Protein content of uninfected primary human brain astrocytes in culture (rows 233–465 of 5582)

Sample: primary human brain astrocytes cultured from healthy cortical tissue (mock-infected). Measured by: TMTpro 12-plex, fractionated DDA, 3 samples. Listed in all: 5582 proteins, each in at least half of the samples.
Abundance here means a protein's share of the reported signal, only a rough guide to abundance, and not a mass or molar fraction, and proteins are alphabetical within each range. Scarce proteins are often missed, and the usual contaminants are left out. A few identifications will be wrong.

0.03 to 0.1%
ACAA2 (3-ketoacyl-CoA thiolase, mitochondrial); ACAT1 (Acetyl-CoA acetyltransferase, mitochondrial); ACSL3 (Fatty acid CoA ligase Acsl3); ACTR2 (Actin-related protein 2); ACTR3 (Actin-related protein 3); ADAR (Double-stranded RNA-specific adenosine deaminase); ADH5 (Alcohol dehydrogenase class-3); AGRN (Agrin); AHNAK2 (Protein AHNAK2); AK3 (GTP:AMP phosphotransferase AK3, mitochondrial); ALCAM (CD166 antigen); ALDH2 (Aldehyde dehydrogenase, mitochondrial); ALDH4A1 (Delta-1-pyrroline-5-carboxylate dehydrogenase, mitochondrial); ALDH7A1 (Alpha-aminoadipic semialdehyde dehydrogenase); ANPEP (Aminopeptidase N); ANXA11 (Annexin A11); ANXA4 (Annexin A4); AP2A1 (AP-2 complex subunit alpha-1); AP2B1 (AP-2 complex subunit beta).
AP2M1 (AP-2 complex subunit mu); APMAP (Adipocyte plasma membrane-associated protein); ARPC2 (Actin-related protein 2/3 complex subunit 2); ASAH1 (Acid ceramidase); ASPH (Aspartyl/asparaginyl beta-hydroxylase); ATL3 (Atlastin-3); ATP5F1C (ATP synthase F(1) complex subunit gamma, mitochondrial); ATP5PD (ATP synthase peripheral stalk subunit d, mitochondrial); ATP5PO (ATP synthase peripheral stalk subunit OSCP, mitochondrial); ATP6V1A (V-type proton ATPase catalytic subunit A); B2M (Beta-2-microglobulin); BCLAF1 (Bcl-2-associated transcription factor 1); BSG (Basigin); CACNA2D1 (Voltage-dependent calcium channel subunit alpha-2/delta-1); CAND1 (Cullin-associated NEDD8-dissociated protein 1); CAPRIN1 (Caprin-1); CAPZB (F-actin-capping protein subunit beta); CAV1 (Caveolin-1); CCT6A (T-complex protein 1 subunit zeta).
CD151 (CD151 antigen); CD44 (CD44 antigen); CDC42 (Cell division control protein 42 homolog); CFL1 (Cofilin-1); CKAP5 (Cytoskeleton-associated protein 5); CNP (2',3'-cyclic-nucleotide 3'-phosphodiesterase); COL18A1 (Collagen alpha-1(XVIII) chain); COL6A1 (Collagen alpha-1(VI) chain); COL6A2 (Collagen alpha-2(VI) chain); COPA (Coatomer subunit alpha); COPB2 (Coatomer subunit beta'); COPG1 (Coatomer subunit gamma-1); CORO1C (Coronin-1C); COX4I1 (Cytochrome c oxidase subunit 4 isoform 1, mitochondrial); CS (Citrate synthase, mitochondrial); CSDE1 (Cold shock domain-containing protein E1); CSRP1 (Cysteine and glycine-rich protein 1); CTNNB1 (Catenin beta-1); CTNND1 (Catenin delta-1).
DARS1 (Aspartate--tRNA ligase, cytoplasmic); DBN1 (Drebrin); DDX1 (ATP-dependent RNA helicase DDX1); DDX5 (Probable ATP-dependent RNA helicase DDX5); DECR1 (2,4-dienoyl-CoA reductase [(3E)-enoyl-CoA-producing], mitochondrial); DHX15 (ATP-dependent RNA helicase DHX15); ECE1 (Endothelin-converting enzyme 1); ECH1 (Delta(3,5)-Delta(2,4)-dienoyl-CoA isomerase, mitochondrial); EEF1B2 (Elongation factor 1-beta); EFTUD2 (116 kDa U5 small nuclear ribonucleoprotein component); EIF2S1 (Eukaryotic translation initiation factor 2 subunit 1); EIF2S3 (Eukaryotic translation initiation factor 2 subunit 3); EIF3C (Eukaryotic translation initiation factor 3 subunit C); EIF4G2 (Eukaryotic translation initiation factor 4 gamma 2); EIF5A (Eukaryotic translation initiation factor 5A-1); EPHA2 (Ephrin type-A receptor 2); ERP29 (Endoplasmic reticulum resident protein 29); ERP44 (Endoplasmic reticulum resident protein 44); ESYT1 (Extended synaptotagmin-1).
ETFB (Electron transfer flavoprotein subunit beta); FASN (Fatty acid synthase); FERMT2 (Fermitin family homolog 2); FH (Fumarate hydratase, mitochondrial); FHL2 (Four and a half LIM domains protein 2); FILIP1L (Filamin A-interacting protein 1-like); FKBP9 (Peptidyl-prolyl cis-trans isomerase FKBP9); FSCN1 (Fascin); FUBP1 (Far upstream element-binding protein 1); GARS1 (Glycine--tRNA ligase); GBA1 (Lysosomal acid glucosylceramidase); GNS (N-acetylglucosamine-6-sulfatase); GOLGB1 (Golgin subfamily B member 1); H2AC20 (Histone H2A type 2-C); HADH (Hydroxyacyl-coenzyme A dehydrogenase, mitochondrial); HEXB (Beta-hexosaminidase subunit beta); HNRNPAB (Heterogeneous nuclear ribonucleoprotein A/B); HNRNPD (Heterogeneous nuclear ribonucleoprotein D0); HNRNPDL (Heterogeneous nuclear ribonucleoprotein D-like).
HNRNPR (Heterogeneous nuclear ribonucleoprotein R); HNRNPUL2 (Heterogeneous nuclear ribonucleoprotein U-like protein 2); HP1BP3 (Heterochromatin protein 1-binding protein 3); HSPA1B (Heat shock 70 kDa protein 1B); HSPA4 (Heat shock 70 kDa protein 4); IARS1 (Isoleucine--tRNA ligase, cytoplasmic); IARS2 (Isoleucine--tRNA ligase, mitochondrial); ICAM1 (Intercellular adhesion molecule 1); IKBIP (Inhibitor of nuclear factor kappa-B kinase-interacting protein); ILK (Scaffold protein ILK); ITGA11 (Integrin alpha-11); ITGA2 (Integrin alpha-2); ITGA3 (Integrin alpha-3); ITGB3 (Integrin beta-3); ITGB5 (Integrin beta-5); KARS1 (Lysine--tRNA ligase); KIF5B (Kinesin-1 heavy chain); KPNB1 (Importin subunit beta-1); LASP1 (LIM and SH3 domain protein 1).
LBR (Delta(14)-sterol reductase LBR); LDHA (L-lactate dehydrogenase A chain); LMAN1 (Protein ERGIC-53); LMAN2 (Vesicular integral-membrane protein VIP36); LONP1 (Lon protease homolog, mitochondrial); LOXL2 (Lysyl oxidase homolog 2); LRPAP1 (Alpha-2-macroglobulin receptor-associated protein); LUZP1 (Leucine zipper protein 1); MACROH2A1 (Core histone macro-H2A.1); MANF (Mesencephalic astrocyte-derived neurotrophic factor); MCAM (Cell surface glycoprotein MUC18); MDH1 (Malate dehydrogenase, cytoplasmic); MOGS (Mannosyl-oligosaccharide glucosidase); MPRIP (Myosin phosphatase Rho-interacting protein); MTDH (Protein LYRIC); MTHFD1 (C-1-tetrahydrofolate synthase, cytoplasmic); NCAM1 (Neural cell adhesion molecule 1); NDUFS1 (NADH-ubiquinone oxidoreductase 75 kDa subunit, mitochondrial); NNT (NAD(P) transhydrogenase, mitochondrial).
NPC2 (NPC intracellular cholesterol transporter 2); NSF (Vesicle-fusing ATPase); NT5E (5'-nucleotidase); NUMA1 (Nuclear mitotic apparatus protein 1); OAT (Ornithine aminotransferase, mitochondrial); OGDH (2-oxoglutarate dehydrogenase complex component E1); OPA1 (Dynamin-like GTPase OPA1, mitochondrial); P3H1 (Prolyl 3-hydroxylase 1); P4HA2 (Prolyl 4-hydroxylase subunit alpha-2); PA2G4 (Proliferation-associated protein 2G4); PARP1 (Poly [ADP-ribose] polymerase 1); PCYOX1 (Prenylcysteine oxidase 1); PDCD6IP (Programmed cell death 6-interacting protein); PDHA1 (Pyruvate dehydrogenase E1 component subunit alpha, somatic form, mitochondrial); PDLIM1 (PDZ and LIM domain protein 1); PDLIM5 (PDZ and LIM domain protein 5); PGAM1 (Phosphoglycerate mutase 1); PGD (6-phosphogluconate dehydrogenase, decarboxylating); PICALM (Phosphatidylinositol-binding clathrin assembly protein).
PITRM1 (Presequence protease, mitochondrial); PLBD2 (Putative phospholipase B-like 2); PLOD3 (Multifunctional procollagen lysine hydroxylase and glycosyltransferase LH3); PPP1R12A (Protein phosphatase 1 regulatory subunit 12A); PRDX1 (Peroxiredoxin-1); PRDX3 (Thioredoxin-dependent peroxide reductase, mitochondrial); PRDX4 (Peroxiredoxin-4); PRDX6 (Peroxiredoxin-6); PRMT1 (Protein arginine N-methyltransferase 1); PSMA1 (Proteasome subunit alpha type-1); PSMD1 (26S proteasome non-ATPase regulatory subunit 1); PSMD11 (26S proteasome non-ATPase regulatory subunit 11); PTBP1 (Polypyrimidine tract-binding protein 1); PTK7 (Inactive tyrosine-protein kinase 7); PXDN (Peroxidasin homolog); PYGB (Glycogen phosphorylase, brain form); QARS1 (Glutamine--tRNA ligase); RAB7A (Ras-related protein Rab-7a); RARS1 (Arginine--tRNA ligase, cytoplasmic).
RBMX (RNA-binding motif protein, X chromosome); REEP5 (Receptor expression-enhancing protein 5); RPL10 (Large ribosomal subunit protein uL16); RPL11 (Large ribosomal subunit protein uL5); RPL12 (Large ribosomal subunit protein uL11); RPL13 (Large ribosomal subunit protein eL13); RPL13A (Large ribosomal subunit protein uL13); RPL17 (Large ribosomal subunit protein uL22); RPL19 (Large ribosomal subunit protein eL19); RPL21 (Large ribosomal subunit protein eL21); RPL23 (Large ribosomal subunit protein uL14); RPL23A (Large ribosomal subunit protein uL23); RPL28 (Large ribosomal subunit protein eL28); RPL31 (Large ribosomal subunit protein eL31); RPL34 (Large ribosomal subunit protein eL34); RPL35A (Large ribosomal subunit protein eL33); RPL8 (Large ribosomal subunit protein uL2); RPN2 (Dolichyl-diphosphooligosaccharide--protein glycosyltransferase subunit 2); RPS15A (Small ribosomal subunit protein uS8).
RPS16 (Small ribosomal subunit protein uS9); RPS17 (Small ribosomal subunit protein eS17); RPS18 (Small ribosomal subunit protein uS13); RPS24 (Small ribosomal subunit protein eS24); RPS25 (Small ribosomal subunit protein eS25); RPS4X (Small ribosomal subunit protein eS4, X isoform); RPS5 (Small ribosomal subunit protein uS7); RPS7 (Small ribosomal subunit protein eS7); RPS8 (Small ribosomal subunit protein eS8); SAMHD1 (Deoxynucleoside triphosphate triphosphohydrolase SAMHD1); SCARB2 (Lysosome membrane protein 2); SCP2 (Sterol carrier protein 2); SDHA (Succinate dehydrogenase [ubiquinone] flavoprotein subunit, mitochondrial); SEC31A (Protein transport protein Sec31A); SEPTIN7 (Septin-7); SEPTIN9 (Septin-9); SERBP1 (SERPINE1 mRNA-binding protein 1); SF3A1 (Splicing factor 3A subunit 1); SF3B2 (Splicing factor 3B subunit 2).
SF3B3 (Splicing factor 3B subunit 3); SLC25A24 (Mitochondrial adenyl nucleotide antiporter SLC25A24); SNRNP200 (U5 small nuclear ribonucleoprotein 200 kDa helicase); SNRNP70 (U1 small nuclear ribonucleoprotein 70 kDa); SPARC (SPARC); SRSF3 (Serine/arginine-rich splicing factor 3); STAT1 (Signal transducer and activator of transcription 1-alpha/beta); TGM2 (Protein-glutamine gamma-glutamyltransferase 2); THBS1 (Thrombospondin-1); TMED10 (Transmembrane emp24 domain-containing protein 10); TMEM43 (Transmembrane protein 43); TMX3 (Protein disulfide-isomerase TMX3); TOMM70 (Mitochondrial import receptor subunit TOM70); TOP1 (DNA topoisomerase 1); TPM2 (Tropomyosin beta chain); UCHL1 (Ubiquitin carboxyl-terminal hydrolase isozyme L1); UGP2 (UTP--glucose-1-phosphate uridylyltransferase); UQCRC2 (Cytochrome b-c1 complex subunit 2, mitochondrial); VAPA (Vesicle-associated membrane protein-associated protein A).
VAT1 (Synaptic vesicle membrane protein VAT-1 homolog); VDAC3 (Non-selective voltage-gated ion channel VDAC3); YWHAZ (14-3-3 protein zeta/delta); ZMPSTE24 (CAAX prenyl protease 1 homolog); ZYX (Zyxin).